== DNA topoisomerase 3 (TOP3), Saccharomyces cerevisiae ==

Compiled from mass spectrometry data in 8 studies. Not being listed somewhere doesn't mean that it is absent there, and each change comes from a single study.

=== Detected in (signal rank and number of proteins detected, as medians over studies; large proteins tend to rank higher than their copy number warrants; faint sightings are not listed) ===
cultured cells — rank 2100 of 3900 (6 studies, 880 to 3100)

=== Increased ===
whole cells of Saccharomyces cerevisiae strain BY4741; oleate vs glucose as carbon source: 2.3x (n=4)

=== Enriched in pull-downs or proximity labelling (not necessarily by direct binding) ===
anti-FLAG pull-downs from Saccharomyces cerevisiae cells; FLAG-tagged Jlp2 pull-down vs HA-tagged Jlp2 control: 9.7x (n=4)